**Family with sequence similarity 241 member A (Fam241a), Rattus norvegicus**

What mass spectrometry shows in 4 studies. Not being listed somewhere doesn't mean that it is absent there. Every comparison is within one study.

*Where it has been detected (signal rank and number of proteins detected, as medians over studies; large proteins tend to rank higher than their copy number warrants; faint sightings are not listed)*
glomerulus — rank 3500 of 6200 (1 study)
testis — rank 3700 of 5600 (1 study)

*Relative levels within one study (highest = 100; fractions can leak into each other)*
tumor cell spheroids 100, angiotumoroids 82, microvascular fragment spheroids 37

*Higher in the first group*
angiotumoroid (tumor cells plus microvascular fragments) vs microvascular fragment spheroid, in angiotumoroids of primary rat breast tumor cells co-cultured with adipose-derived microvascular fragments in low-attachment culture vs spheroids of rat adipose-derived microvascular fragments grown in low-attachment culture: 2.2-fold (n=4)

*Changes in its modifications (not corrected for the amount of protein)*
T12 phosphorylation (D4A9Y2): aripiprazole vs untreated, in differentiated rat L6 myotubes: 2.5-fold lower (n=4)
T12 phosphorylation (D4A9Y2): thapsigargin vs untreated, in differentiated rat L6 myotubes: 3.3-fold higher (n=4)